Title: Rhodotorula toruloides RHTO_04548 – Uncharacterized protein

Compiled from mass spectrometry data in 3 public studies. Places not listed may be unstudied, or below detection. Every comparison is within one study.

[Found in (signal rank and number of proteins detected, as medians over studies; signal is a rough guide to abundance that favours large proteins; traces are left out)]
cultured cells — rank 1500 of 2400 (2 studies, 1200 to 1800)

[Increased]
Rhodotorula toruloides cells grown on xylose in batch bioreactors; 120 h stationary phase vs 48 h exponential phase: 2.2x (n=3)
Rhodotorula toruloides cells grown on xylose in batch bioreactors; 168 h late stationary phase vs 48 h exponential phase: 2.8x (n=3)